Title: NAT8B (N-acetyltransferase 8B (putative,/pseudo), Gallus gallus

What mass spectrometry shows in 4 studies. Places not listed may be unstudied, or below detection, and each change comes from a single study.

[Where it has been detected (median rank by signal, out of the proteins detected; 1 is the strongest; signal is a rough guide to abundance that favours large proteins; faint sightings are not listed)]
- liver	#1700 of 5300 (1 study)
- chondrogenic micromass culture	#3000 of 5900 (1 study)
- brain	#3100 of 6300 (1 study)

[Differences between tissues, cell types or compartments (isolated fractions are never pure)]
- Gallus gallus embryo cells; migrasomes (collagen) vs cell body: 2.2× higher (n=3)